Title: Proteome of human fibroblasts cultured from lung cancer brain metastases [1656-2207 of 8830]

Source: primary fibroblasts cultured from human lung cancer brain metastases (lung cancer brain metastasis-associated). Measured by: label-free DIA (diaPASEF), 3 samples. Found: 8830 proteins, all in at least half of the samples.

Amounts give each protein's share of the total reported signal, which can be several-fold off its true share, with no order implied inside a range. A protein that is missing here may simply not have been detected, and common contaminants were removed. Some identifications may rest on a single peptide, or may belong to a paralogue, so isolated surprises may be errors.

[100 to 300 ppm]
ABI2; ABRACL; ACOT8; ACSL4; ACSS2; ACY1; ADAM9; ALAD; ALDH1B1; AMPD2; ANK2.
API5; APP; ARFIP1; ARHGAP17; ARHGEF40; ATG3; BSG; BTF3L4; CASK; CCDC80; CD2AP.
CD99; CDK5RAP3; CISD2; CKAP5; CKB; COX7C; CPQ; CPS1; CRIP1; CRK; CSNK2A1.
CSRP2; CUL4B; CYBRD1; CYRIB; DCTN4; DCTN5; DDR2; DERL1; DGKA; DNAJC10; DOCK7.
DRG1; DYNLL1; ECPAS; EIF2AK2; EIF2B5; EIF3L; ELAVL1; EMC2; EMC3; EPG5; ETHE1.
EWSR1; EXOC6B; EXOC7; EXOC8; FAHD1; FAM3C; FBL; FNTB; GALNS; GATD1; GBP2.
GMPS; GNG5; GPC1; GRPEL1; GRWD1; GSTT1; GYS1; HAGH; HINT2; HK2; HMGA1.
HMGCL; HS1BP3; IDE; IGF2BP2; IGF2BP3; IMPA1; ITGA8; ITPA; KPNA3; KPNA6; LAMB2.
LYPLA1; MAP2K3; MICOS13; MIEN1; MPST; MPZL1; MT-ATP8; MT-ND1; NAE1; NEK7; NEK9.
NPM3; OPA1; OPTN; P3H4; PAIP1; PAPSS2; PARP4; PCCB; PCYT2; PDE1C; PPP1R18.
PPP1R9A; PSMD9; PYM1; RAB22A; RAB35; RAB6D; RAB9B; RABGAP1L; RAD23A; RALY; RAP1GDS1.
RBMS1; RETREG3; RHEB; RIC8A; RRAS2; SARNP; SDSL; SEC16A; SEC63; SERPINE1; SF3A3.
SH3GLB2; SKIC3; SLC12A2; SLC12A9; SLC20A2; SLC41A3; SMAD2; SNAPIN; SP140L; STK39; SUGT1.
SUMF2; SWAP70; TBC1D15; TBL1XR1; TFG; TIGAR; TJP1; TMBIM1; TMED4; TMEM192; TMEM263.
TOM1L2; UAP1L1; UBFD1; UPF1; UQCRQ; UROD; WDR11; WDR77; WDR82; YIPF2; ZPR1.

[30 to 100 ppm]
ABHD10; ACAD9; ACBD3; ACOT13; ACTL6A; ACTN2; ACTR10; ADAM17; ADISSP; AGFG1; AGK; AGPS; AHR; AIDA; ALDH16A1; ALG1; ALG5; AMDHD2; ANKFY1; ANP32E; ARHGEF1; ARHGEF2; ARL6IP1; ARRB1; ASAP1; ASNS.
ATG7; ATP1B1; ATP6V1E2; ATXN10; BABAM2; BAG6; BGN; BOP1; BPGM; BRK1; BST2; BTF3; BUB3; BZW1; C11orf68; CAB39; CAPN5; CASKIN2; CASP3; CBX3; CCDC124; CCDC180; CCDC47; CCDC71; CCS; CDC42BPB.
CDK13; CEPT1; CERS2; CHMP5; CLASP1; CLPTM1; COA3; COG5; COMMD3; COMMD4; COMMD5; COMMD6; COPS6; CORO2B; CPSF6; CREG1; CRIP2; CSNK2B; CTHRC1; CTSL; CUL2; CUL3; CYB5A; CYP51A1; DAGLB; DAZAP1.
DCUN1D1; DCXR; DDX19A; DENND10; DERA; DHX29; DIAPH1; DKC1; DNAJC11; DNAJC3; DSG2; DST; DUSP22; DUSP3; DUT; ECI1; EDF1; EHD4; EIF2B2; EIF2B4; EIF4A3; EMC7; EML2; EML4; EPB41L1; EPHA2.
EPS15L1; ESRRB; EXOC1; EXOC6; FAF2; FAM98B; FCGRT; FDXR; FLRT2; FUBP3; FUCA1; FXR2; FYCO1; G3BP2; GALK1; GALM; GALNT1; GALNT2; GAMT; GAR1; GCLC; GCLM; GFM1; GGCT; GIGYF2; GLTP.
GMDS; GMPPA; GNL1; GOLGA4; GOLIM4; GPC4; GRAMD2B; GSTM5; GSTZ1; GTF2I; H1-0; H3-7; HEBP2; HNRNPAB; HPCAL1; HSPB8; HSPBP1; HSPG2; IDH3B; IDH3G; IER3IP1; IFIT1; IFIT5; IFT122; IST1; KDR.
KGD4; KIF27; KIFAP3; KPNA2; KPNA4; KYAT3; LAMB1; LIMS2; LOXL2; LPCAT3; LSM12; LSM2; LSM5; LUC7L3; LUZP1; MAP1S; MAP4K4; MAP7D1; MAPK15; MARCHF5; MARCKSL1; MBNL1; METAP2; MFSD1; MMUT; MOB1A.
MPI; MROH1; MRPL57; MRPS27; MTHFD1L; MVD; MXRA5; MYBBP1A; MYLK; MYO5A; NAA15; NACAD; NCK1; NCLN; NDRG3; NDUFAF3; NDUFB5; NDUFS5; NECAP2; NEGR1; NEXN; NFS1; NHLRC2; NIPSNAP2; NIPSNAP3A; NLN.
NLRX1; NPTN; NRAS; NUMA1; NXN; OGA; OSTM1; PABPC4; PAK2; PAK3; PARVB; PCM1; PCNA; PDAP1; PDIA5; PEF1; PFDN1; PHAF1; PHYKPL; PIEZO1; PIGS; PITPNB; PITRM1; PLCD1; PLP2; PLPBP.
PLXNB2; PMPCB; PNPLA6; POMK; PPA2; PPFIA1; PPIH; PPIL1; PPP1R9B; PPP3CA; PPT1; PRKCA; PRKRA; PRPF19; PRPF38B; PRPF8; PRRC2C; PSENEN; PSMB8; PSMB9; PSME3; PSMG1; PSPC1; PTGES2; PTPN1; PTPN11.
PURG; PXN; PYCR1; Uncharacterized protein FLJ45252 (Q6ZSR9); RAB11FIP5; RAB34; RAB41; RAB9A; RABGGTA; RAF1; RANBP1; RASA1; RBM39; RBM8A; RELA; RGS7; RMDN1; RNPEPL1; RP2; RPS27; RRM2B; RRS1; RUFY1; SACS; SAFB2; SCAMP1.
SCCPDH; SDF2; SDF4; SEC23IP; SELENOI; SELENOM; SERPINB8; SETD7; SGCD; SGTA; SH3GLB1; SIDT2; SLC30A1; SLC38A7; SLC44A1; SLC44A2; SLC4A7; SLC6A6; SMARCA5; SMS; SMU1; SNAP91; SNRNP70; SNRPA; SNRPA1; SNTB1.
SNX25; SORD; SPATS2L; SPCS3; SPTBN4; SRP54; SRPRA; SRRM1; SRSF10; SRSF11; SRSF2; SSRP1; STAT6; STKLD1; STRIP1; STUB1; STX4; SUGP1; SUPT16H; SVIL; SYNGR1; SYNPO2; TAP1; TAP2; TBC1D13; TBCA.
TBCC; TBL2; TCEA1; TFAM; TFPI2; TGOLN2; THRAP3; TIMM50; TKFC; TLN2; TMEM126A; TMEM14C; TMEM165; TMEM237; TMEM245; TMEM30A; TMTC3; TNPO3; TOMM34; TOMM40; TPCN1; TRAM1; TRIM56; TRIP11; TRMT112; TSFM.
TSG101; TXNRD2; TYW1B/TYW1; UBA5; UBE2L6; USP39; USP47; VAC14; VBP1; VPS11; VPS35L; VPS45; VPS51; VTI1B; WASHC2A; WASHC3; WBP2; WDFY3; WNK1; YAP1; ZC3HAV1; ZFAND2B; ZW10.